Title: Chlorocebus sabaeus HSD17B8 – Hydroxysteroid 17-beta dehydrogenase 8

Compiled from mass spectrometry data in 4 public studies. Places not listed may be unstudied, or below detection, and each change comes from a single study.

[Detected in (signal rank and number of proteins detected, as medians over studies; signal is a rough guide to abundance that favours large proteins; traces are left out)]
- Vero E6 cells (Chlorocebus sabaeus with Severe acute respiratory syndrome coronavirus 2) — rank 2900 of 5300 (2 studies, 1900 to 3800)
- COS-7 cells — rank 3500 of 7900 (1 study)
- Vero E6 cells — rank 3000 of 5100 (2 studies, 2200 to 3800)